## C33A12.6a – UDP-glucuronosyltransferase in Caenorhabditis elegans

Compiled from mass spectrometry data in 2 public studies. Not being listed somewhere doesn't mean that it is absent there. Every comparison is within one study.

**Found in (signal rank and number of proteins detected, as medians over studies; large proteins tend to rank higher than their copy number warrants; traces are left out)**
whole body  no. 3500 of 5800 (2 studies, 3100 to 3900)
L4 larva  no. 3600 of 6000 (1 study)

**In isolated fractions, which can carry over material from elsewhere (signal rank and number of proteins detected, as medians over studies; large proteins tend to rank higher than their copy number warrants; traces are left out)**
L4 larva, mitochondria  no. 1200 of 5900 (1 study)